Proteasome assembly chaperone 3 (PSMG3), Sus scrofa

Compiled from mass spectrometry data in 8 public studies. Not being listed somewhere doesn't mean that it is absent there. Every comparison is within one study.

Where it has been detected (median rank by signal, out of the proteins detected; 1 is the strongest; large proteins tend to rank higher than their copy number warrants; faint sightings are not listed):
• pituitary gland | rank 2400 of 6400 (1 study)
• liver | rank 2700 of 5600 (1 study)
• skeletal muscle | rank 2000 of 3000 (1 study)
• duodenum | rank 2400 of 3500 (1 study)
• lung | rank 3200 of 6100 (1 study)
• pancreatic ductal organoids | rank 3900 of 8300 (1 study)
• cerebral cortex | rank 3100 of 4600 (1 study)
• anterior pituitary cells | rank 4300 of 6400 (1 study)